## Aedes aegypti 5567616, Strictosidine synthase conserved region domain-containing protein

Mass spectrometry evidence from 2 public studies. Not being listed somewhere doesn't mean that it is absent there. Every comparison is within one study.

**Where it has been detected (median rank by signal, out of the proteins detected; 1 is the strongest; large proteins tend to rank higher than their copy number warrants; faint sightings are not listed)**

• midgut: rank 510 of 2900 (1 study)
• testis (Aedes aegypti with Wolbachia pipientis): rank 690 of 2400 (1 study)
• embryo (Aedes aegypti with Wolbachia pipientis): rank 600 of 1000 (1 study)